**Mus musculus Nxf2 Nuclear RNA export factor 2**

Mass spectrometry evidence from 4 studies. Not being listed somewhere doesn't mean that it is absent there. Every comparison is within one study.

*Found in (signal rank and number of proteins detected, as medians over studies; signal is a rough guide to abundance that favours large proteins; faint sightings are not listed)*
* spermatogonia [#930 of 4600 (1 study)]
* testis [#5700 of 9600 (2 studies, 4300 to 7000)]

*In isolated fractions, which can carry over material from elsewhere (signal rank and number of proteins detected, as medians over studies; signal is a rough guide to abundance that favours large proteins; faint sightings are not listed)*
* leptotene/zygotene spermatocytes, chromatin [#420 of 1700 (1 study)]